Mus musculus Slc52a3 (Solute carrier family 52, riboflavin transporter, member 3)

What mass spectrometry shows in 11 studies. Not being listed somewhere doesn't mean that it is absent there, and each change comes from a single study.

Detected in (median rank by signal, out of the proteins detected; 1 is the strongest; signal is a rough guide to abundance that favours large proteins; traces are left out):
• sperm — rank 2100 of 3800 (2 studies, 1300 to 2900)
• testis — rank 4000 of 8400 (3 studies, 3200 to 5000)
• brain endothelial cells — rank 3400 of 5500 (1 study)

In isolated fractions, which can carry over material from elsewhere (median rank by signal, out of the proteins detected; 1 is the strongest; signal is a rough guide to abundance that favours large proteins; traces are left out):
• testis, extracellular vesicles — rank 110 of 500 (1 study)

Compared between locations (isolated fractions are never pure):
• Mus musculus T-cell blasts | TIS vs parental cell lysate | quantified only in CD8 TIS (n=3)

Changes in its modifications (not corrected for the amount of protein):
• S265 phosphorylation (Q9D6X5): mouse Ba/F3 pro-B cells expressing JAK2 | EPO vs untreated, wild-type JAK2 | quantified only in WT untreated (n=4)
• S265 phosphorylation (Q9D6X5): mouse embryonic stem cells (E14TG2a) differentiated towards epiblast-like cells | 72 h of epiblast-like cell induction vs untreated | quantified only in 0 min (n=4)
• S266 phosphorylation (Q9D6X5): mouse Ba/F3 pro-B cells expressing JAK2 | EPO vs untreated, wild-type JAK2 | quantified only in WT untreated (n=4)
• S266 phosphorylation (Q9D6X5): mouse Ba/F3 cells expressing FLT3-ITD with the insertion in the juxtamembrane domain | quizartinib (24 h) vs untreated | 1.6× higher (n=4)
• S266 phosphorylation (Q9D6X5): mouse embryonic stem cells (E14TG2a) differentiated towards epiblast-like cells | 24 h of epiblast-like cell induction vs untreated | 9.4× lower (n=4)
• S266 phosphorylation (Q9D6X5): mouse embryonic stem cells (E14TG2a) differentiated towards epiblast-like cells | 72 h of epiblast-like cell induction vs untreated | quantified only in 0 min (n=4)
• S273 phosphorylation (Q9D6X5): mouse embryonic stem cells (E14TG2a) differentiated towards epiblast-like cells | 72 h of epiblast-like cell induction vs untreated | quantified only in 0 min (n=4)